## Pseudomonas aeruginosa DUF2383 domain-containing protein (PA2169)

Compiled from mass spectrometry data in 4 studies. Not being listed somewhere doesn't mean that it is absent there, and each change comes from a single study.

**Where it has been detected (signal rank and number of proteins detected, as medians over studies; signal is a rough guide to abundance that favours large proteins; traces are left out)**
- cultured cells [rank 1600 of 3500 (2 studies, 1600 to 1700)]

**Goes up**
- hydrogen peroxide (2 h) vs untreated 2 h control, in Pseudomonas aeruginosa clinical isolate LESB58 grown in cation-adjusted Mueller-Hinton broth: 1.9× (n=4)
- 10 µM D3 vs DMSO, in Pseudomonas aeruginosa PAO1 cells: 2.4× (n=4)

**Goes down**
- piperacillin (4 h) vs untreated 4 h control, in Pseudomonas aeruginosa clinical isolate LESB58 grown in cation-adjusted Mueller-Hinton broth: 1.5× (n=4)

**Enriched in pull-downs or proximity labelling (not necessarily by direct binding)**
- heme probe IW02 vs DMSO, in probe-labelled, biotin-enriched proteins from Pseudomonas aeruginosa PAO1 cells: 3.6× (n=4)
- heme probe IW28 vs DMSO, in probe-labelled, biotin-enriched proteins from Pseudomonas aeruginosa PAO1 cells: 2.2× (n=4)